## Mus musculus Probable RNA-binding protein EIF1AD (Eif1ad)

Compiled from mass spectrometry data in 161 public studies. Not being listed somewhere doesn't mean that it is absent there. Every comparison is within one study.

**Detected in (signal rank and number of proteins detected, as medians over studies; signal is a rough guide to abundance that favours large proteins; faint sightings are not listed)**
* lung tumor-derived cells; no. 620 of 1800 (1 study)
* E0771 cells; no. 1300 of 6000 (1 study)
* small cell lung cancer cells; no. 1400 of 5700 (1 study)
* pluripotent stem cells; no. 1800 of 7000 (1 study)
* BV-2 cells; no. 1700 of 6200 (3 studies, 1200 to 3300)
* Ba/F3 cells; no. 1700 of 4900 (3 studies, 1200 to 1800)
* bone marrow inflammatory monocytes; no. 2000 of 6700 (1 study)
* pancreas; no. 2300 of 7900 (1 study)
* immortalized bone marrow-derived macrophages; no. 1800 of 4800 (4 studies, 380 to 1900)
* reticulocytes; no. 1200 of 1900 (1 study)
* hematopoietic progenitor cells; no. 2400 of 6600 (1 study)
* RAW264.7 cells; no. 2400 of 6200 (1 study)
* MutuDC cells; no. 2400 of 6400 (1 study)
* BMA3.1A7 cells; no. 2300 of 5500 (1 study)
* naive CD8+ T cells; no. 2000 of 4300 (1 study)
* neural stem cells; no. 2500 of 6200 (2 studies, 2000 to 3100)
* CD8+ T cells; no. 2700 of 6700 (12 studies, middle half 1900 to 3700)
* immortalized macrophages; no. 1900 of 3400 (2 studies, 940 to 2900)
* blood progenitor cells; no. 3000 of 8300 (1 study)
* NIH-3T3 cells; no. 2700 of 6200 (4 studies, 2400 to 3800)
* head; no. 2600 of 5800 (1 study)
* embryonic stem cells; no. 2400 of 5000 (20 studies, middle half 2000 to 3000)
* CD4+ T cells; no. 2900 of 7100 (5 studies, 2200 to 4900)
* pre-B cells; no. 2000 of 3100 (1 study)
* ML-1 cells; no. 3000 of 7000 (1 study)
* spleen; no. 3200 of 8100 (4 studies, 1600 to 5200)
* lung adenocarcinoma cells; no. 2700 of 5500 (1 study)
* Hepa 1-6 cells; no. 2900 of 6100 (2 studies, 1400 to 4400)
* AML12 cells; no. 2800 of 5600 (2 studies, 2000 to 3600)
* lung; no. 2900 of 5800 (3 studies, 2200 to 5100)
* embryonic fibroblasts; no. 3100 of 6600 (12 studies, middle half 2500 to 4000)
* cytotoxic T cells; no. 3100 of 6600 (5 studies, 2500 to 3600)
* gastruloids; no. 2800 of 5500 (1 study)
* kidney medullary cells; no. 2500 of 4200 (1 study)
* muscle stem cells; no. 3200 of 6900 (1 study)
* J774A.1 cells; no. 3000 of 5900 (1 study)
* cancer-associated fibroblasts; no. 2900 of 5500 (1 study)
* IMG microglial cells; no. 3600 of 7700 (2 studies, 3200 to 4000)
* MIN6 cells; no. 3700 of 8300 (1 study)
* natural killer cells; no. 2800 of 4600 (2 studies, 2600 to 3100)
* podocytes; no. 3700 of 7400 (1 study)
* T cells; no. 3500 of 6800 (2 studies, 3300 to 3700)
* B16-F10 cells; no. 3700 of 7400 (1 study)
* embryonic cerebral cortex; no. 3500 of 6200 (2 studies, 3300 to 3700)
* embryo head; no. 3800 of 7400 (1 study)
* heart; no. 3100 of 4900 (1 study)
* pancreatic cancer organoids; no. 3200 of 5100 (1 study)
* B16 cells; no. 3400 of 5600 (1 study)
* spermatocytes; no. 3800 of 7000 (1 study)
* LM3 cells; no. 3500 of 5800 (1 study)
* microglia; no. 3800 of 7000 (3 studies, 3200 to 6500)
* LLC cells; no. 3400 of 5500 (1 study)
* pancreatic cancer cells; no. 3900 of 7100 (1 study)
* activated B cells; no. 4100 of 7800 (2 studies, 3300 to 4800)
* Th2 cells; no. 4000 of 7100 (1 study)
* cultured microglia; no. 4000 of 7000 (1 study)
* bone marrow-derived macrophages; no. 3800 of 6300 (3 studies, 3600 to 5300)
* peritoneal macrophages; no. 4000 of 6800 (1 study)
* spinal cord stem cell cultures; no. 4300 of 7700 (1 study)
* thymus; no. 4400 of 8000 (1 study)
* ovary; no. 4400 of 7900 (1 study)
* anterior presomitic mesoderm; no. 4300 of 7500 (1 study)
* AML cells; no. 3700 of 5600 (1 study)
* hepatoma cells; no. 4600 of 8600 (1 study)
* kidney; no. 4100 of 6700 (2 studies, 3900 to 4300)
* femur; no. 4000 of 6200 (1 study)
* pelvis; no. 3900 of 6100 (1 study)
* embryo; no. 3800 of 5700 (1 study)
* CGR8 cells; no. 4000 of 6000 (1 study)
* liver; no. 3900 of 5700 (3 studies, 3200 to 7200)
* somites; no. 4500 of 7500 (1 study)
* posterior presomitic mesoderm; no. 4500 of 7400 (1 study)
* B cells; no. 4400 of 6800 (2 studies, 3800 to 5000)
* forearm bone; no. 4300 of 6400 (1 study)
* intestine; no. 4800 of 7800 (2 studies, 4800 to 4900)
* hippocampal neurons; no. 4900 of 8000 (1 study)
* round spermatids; no. 4800 of 7000 (1 study)
* neuroblastoma tumor; no. 5200 of 8200 (2 studies, 3800 to 6500)
* cerebral cortex; no. 4700 of 6800 (1 study)
* testis; no. 5000 of 7200 (1 study)
* fibroblasts; no. 5400 of 7900 (1 study)
* spinal cord macrophages; no. 5800 of 8400 (1 study)
* primary neurons; no. 6300 of 9200 (1 study)

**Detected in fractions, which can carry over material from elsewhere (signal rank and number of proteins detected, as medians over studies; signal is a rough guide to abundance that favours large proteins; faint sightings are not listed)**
* bone marrow, cytoplasm; no. 2300 of 8000 (1 study)
* embryonic stem cells, chromatin; no. 2300 of 7900 (1 study)

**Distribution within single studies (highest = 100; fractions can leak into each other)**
* BV-2 cells 100, microglia 28, cultured microglia 20

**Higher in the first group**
* primary B cells from mouse lymph nodes | activated vs naive | 2.8x (n=3)
* CD19+ B cells sorted from lymph nodes of adult C57BL/6 mice | LPS and IL-4 (24 h) vs naive | 1.8x (n=3)
* B cells purified from lymph nodes of adult C57BL/6 mice | anti-IgM + anti-CD40 (40 h) vs naive | 1.6x (n=3)
* primary CD4+ T cells from mice transduced with an empty vector | CD3/CD28 activation for 48 h vs non-stimulated, empty vector | 1.7x (n=4)
* CD8+ T cells from wild-type mice | CD3/CD28 stimulation for 48 h vs not stimulated, Foxk1 knockout | 1.8x (n=4)
* mouse embryonic fibroblasts and early iPSC colonies during reprogramming with Yamanaka factors | day 3 vs day 0 of reprogramming, wild-type | 2.8x (n=3)
* mouse embryonic fibroblasts and early iPSC colonies during reprogramming with Yamanaka factors | day 3 vs day 0 of reprogramming, CYLD-deficient | 1.7x (n=3)
* mouse embryonic stem cells (E14TG2a) differentiated towards epiblast-like cells | 48 h of epiblast-like cell induction vs untreated | 1.9x (n=4)
* epiblast-like cells differentiated for 48 h from mouse J1 embryonic stem cells vs naive mouse J1 embryonic stem cells cultured in 2i/LIF | epiblast-like cells (48 h differentiation) vs naive embryonic stem cells, both wild type | 1.6x (n=3)
* heart tissue of mice | heterozygous Chchd10 mutant knock-in vs wild type | 1.5x (n=4)
* immortalized adult-derived mouse microglial (IMG) cells | LPS (24 h) vs untreated, in Kdm5b knockout cells | 2.2x (n=3)
* immortalized mouse macrophages (wild type) | LPS (6 h) vs untreated | 2.3x (n=3)
* immortalized mouse macrophages (wild type) | LPS (24 h) vs untreated | 2.1x (n=3)
* immortalized mouse macrophages with CRISPR MARCKS knockout | LPS (6 h) vs untreated, in MARCKS knockout cells | 2.6x (n=3)
* immortalized mouse macrophages with CRISPR MARCKS knockout | LPS (24 h) vs untreated, in MARCKS knockout cells | 1.9x (n=3)
* livers of adult female mice after 24 h fasting | hepatocyte Tsc1 knockout vs wild type | 1.4x (n=4)
* livers of adult female mice after 24 h fasting | hepatocyte Tsc1 knockout with RagA GTP vs wild type | 1.8x (n=4)
* cultured primary mouse mast cells | IgE and IL-33 vs untreated | 1.5x (n=4)
* cultured primary mouse mast cells | IL-4 and IL-33 vs untreated | 1.6x (n=4)
* mouse MBEC4 brain microvascular endothelial cells | low arginine vs normal arginine medium, both with DMSO | 2.1x (n=3)
* mouse NIH-3T3 fibroblasts | valinomycin vs vehicle | quantified only in Valinomycin (n=3)
* sorted male germ cells from mouse testis | round spermatids vs late diplotene spermatocytes | 1.9x (n=3)
* back skin of adult mice | imiquimod with vehicle gel vs vehicle gel only | 1.5x (n=6)

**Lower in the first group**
* mouse Ba/F3 cells expressing FLT3-ITD with the insertion in the juxtamembrane domain | quizartinib (24 h) vs untreated | 4.2x (n=4)
* mouse Ba/F3 cells expressing FLT3-ITD with the insertion in the tyrosine kinase domain | quizartinib (24 h) vs untreated | 2.6x (n=4)
* subcellular fractions of mouse Ba/F3 cells expressing FLT3-ITD in the juxtamembrane domain | midostaurin (100 nM, 24 h) vs untreated | 3.1x (n=3)
* decellularized extracellular matrix of colon from mice | DSS colitis day 80 vs healthy | quantified only in healthy (n=5)
* mouse embryonic fibroblasts and early iPSC colonies during reprogramming with Yamanaka factors | CYLD-deficient vs wild-type, day 3 of reprogramming | 2x (n=3)
* mouse EPP2 pancreatic cancer cells with doxycycline-induced Cas9 | 50 nM rapamycin (40 h) vs DMSO in Elp3 knockout cells | 1.6x (n=5)
* mouse lung tumor-derived cells expressing Eml4-Alk variant 1 | lorlatinib vs DMSO | 2.4x (n=4)
* mouse lung tumor-derived cells expressing Eml4-Alk variant 3 | lorlatinib vs DMSO | 2.7x (n=4)
* macrophages differentiated in culture from mouse Hoxb8 progenitors with M-CSF | LPS (100 ng/ml, 24 h) vs untrained | 1.7x (n=4)
* mouse MBEC4 brain microvascular endothelial cells | GCN2iB vs DMSO, in normal arginine medium | 1.5x (n=3)
* mouse MBEC4 brain microvascular endothelial cells | GCN2iB vs DMSO, in low arginine medium | 2.3x (n=3)
* NIH3T3 mouse fibroblast stable clones expressing human Erk1 | day 3 vs day 1 after plating, Erk1 R84S | 1.7x (n=3)
* NIH3T3 mouse fibroblast stable clones expressing human Erk1 | day 3 vs day 1 after plating, Erk1 R84H | 2.2x (n=3)
* mouse RAW264.7 macrophage cell line | IFN-γ and LPS (24 h) vs untreated | 3.1x (n=3, technical repeats)
* right ventricle of mice | Pkp2 conditional knockout vs control | 1.7x (n=5)
* sorted male germ cells from mouse testis | zygotene vs leptotene spermatocytes | 5.2x (n=3)

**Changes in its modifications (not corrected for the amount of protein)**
* S135 phosphorylation (Q3THJ3): mouse Ba/F3 pro-B cells expressing JAK2 | JAK2 V617F vs wild-type JAK2, both untreated | 2.5x higher (n=4)
* S135 phosphorylation (Q3THJ3): mouse Ba/F3 pro-B cells expressing JAK2 | EPO vs untreated, wild-type JAK2 | 2x higher (n=4)
* S136 phosphorylation (Q3THJ3): mouse Ba/F3 pro-B cells expressing JAK2 | JAK2 V617F vs wild-type JAK2, both untreated | 2.5x higher (n=4)
* S136 phosphorylation (Q3THJ3): mouse Ba/F3 pro-B cells expressing JAK2 V617F | Ybx1 shRNA knockdown vs non-targeting shRNA | 2.1x higher (n=4)
* S137 phosphorylation (Q3THJ3): mouse Ba/F3 pro-B cells expressing JAK2 | JAK2 V617F vs wild-type JAK2, both untreated | 2.5x higher (n=4)